CLINT1, Clathrin interactor 1, Chlorocebus sabaeus [A0A0D9RDS8]

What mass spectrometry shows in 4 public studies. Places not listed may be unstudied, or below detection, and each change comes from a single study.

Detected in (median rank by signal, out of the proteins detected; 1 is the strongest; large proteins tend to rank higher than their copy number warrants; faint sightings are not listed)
• Vero E6 cells: no. 480 of 5100 (2 studies, 220 to 740)
• Vero E6 cells (Chlorocebus sabaeus with Severe acute respiratory syndrome coronavirus 2): no. 560 of 4400 (3 studies, 290 to 580)
• COS-7 cells: no. 2400 of 7900 (1 study)